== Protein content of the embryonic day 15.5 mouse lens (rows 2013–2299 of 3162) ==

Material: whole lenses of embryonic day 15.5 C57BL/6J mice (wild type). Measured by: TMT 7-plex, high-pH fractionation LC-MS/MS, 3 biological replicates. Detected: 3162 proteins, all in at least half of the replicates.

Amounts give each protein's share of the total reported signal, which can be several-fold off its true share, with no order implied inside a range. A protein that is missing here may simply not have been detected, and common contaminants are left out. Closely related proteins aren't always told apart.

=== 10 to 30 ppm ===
Aagab
Aasdhppt
Abat
Actr1b
Akap12
Aldh16a1
Aldh3a1
Apip
Arf6
Ash2l
Asph
Atp5mj
Bphl
Bud31
Bysl
Ccdc43
Cd151
Cdc5l
Cers2
Chlsn
Clic4
Clybl
Cnpy3
Commd2
Coro7
Crot
Cstf1
Ctbp1
Dhrs7b
Dpm1
Dpp8
Epha2
Erc1
Flot1
Folr1
Gdpd1
Gfus
Ggps1
Golm2
Gtf2e1
Hacd3
Hdac6
Hspa1b
Hspa2
Iah1
Idh3g
Iqgap2
Iscu
Itsn1
Kctd12
Kifbp
Kng1
Kpna6
Kyat1
Lsm8
Lss
Mlf2
Mvk
Ndufa6
Ndufs3
Nek7
Nt5c
Nudt9
Nup62
Odr4
Pdia5
Pklr
Plrg1
Ppp6c
Prkaa1/Prkaa2
Prkar2a
Q5EBG8 (Uncharacterized protein C1orf50 homolog)
Rab35
Rragc
Rras/Rras2
Sephs1
Shmt1
Smc4
Smpd2
Spag9/Mapk8ip3
Srsf9
Supt6h
Swi5
Tacc2
Tbcc
Timm8a1
Top2a/Top2b
Tor1aip1
Tsr2
Xrn2
Ythdf3

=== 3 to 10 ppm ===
Acsf2
Acsl3
Add3
Adnp
Ahsp
Aifm1
Akt1s1
Anapc2
App
Appl1
Appl2
Arfgef2
Arg1
Arhgef7
Arl6
Arl8b/Arl8a
Armc6
Atad3a
Atg3
Bag2
Bcat2
Bnip3l
Bpnt2
Brd3
Cbfb
Ccdc22
Ccny
Cd44
Cdc123
Cdc73
Cdh1
Cdk5
Cetn3
Chid1
Chka
Chmp6
Cirbp
Cisd2
Clip2
Clpx
Cnot9
Col4a1
Col4a2
Commd6
Cpsf1
Cpsf7
Crocc
Crtap
Csnk1a1
Ctsa
Cwc15
Dag1
Dctn6
Dda1
Dlgap4
Dmd
Dnmbp
Dpm3
Drap1
Dtymk
Echdc1
Eea1
Eefsec
Efnb2
Ehd4/Ehd1
Eif2b4
Eipr1
Eno2
Epn1
Fam107b
Fip1l1
Ftl1
Gamt
Gatad2a
Gc
Gemin5
Glmn
Gtf2f2
Hars2/Hars1
Hint2
Hook3
Hpcal1
Ier3ip1
Ikbip
Ilkap
Isyna1
Itga2
Ivd
Klhdc4
Larp7
Ldah
Limd2
Lrrc40
Map7
Mfap1b
Mien1
Minpp1
Mogs
Morf4l2
Mpdu1
Mprip/Triobp
Mrfap1
Mtmr7
Mtr
Myh14
Myo18a
Nck2
Ndufa8
Ndufaf2
Ndufs2
Ndufv2
Npm3
Ntmt1
Nucb2
Nudcd2
Nufip2
Nup54
Nxf1
Osbpl9
Osgep
P3h2
Pak1ip1
Pcbp4
Pccb
Pcm1
Pdhx
Pdxk
Pex14
Pgp
Plod2
Pnn
Polr2h
Ppa2
Ppil3
Ppp1cb
Ppp2r5c
Preb
Prkab2
Prmt3
Prorsd1
Prpf31
Psmg2
Ptk7
Ptn
Ptrh2
Pum1
Pwp1
Q6PIU9 (Uncharacterized protein FLJ45252 homolog)
Rab12
Rab5b
Rab8b/Rab8a
Ralgps2
Rbm26
Retreg3
Rfc4
Rimoc1
Riok3
Rock2
Rpap3
Rraga
Saal1
Seh1l
Sh3bgrl
Shc1
Sil1
Slk
Snap29
Sntb2/Sntb1/Snta1
Sort1
Srpra
Srsf10
Ssbp1
Ssu72
Tbce
Thoc2
Thoc3
Timm9
Tmem205
Trappc1
Trappc2
Trappc4
Triobp
Trmt1l
Ttc4
Txnrd2/Txnrd1
Ubqln2
Ubtf
Usp24
Vps26b
Vps36
Wasf2
Washc4
Wdr18
Zcchc3
Zfand6
Znf207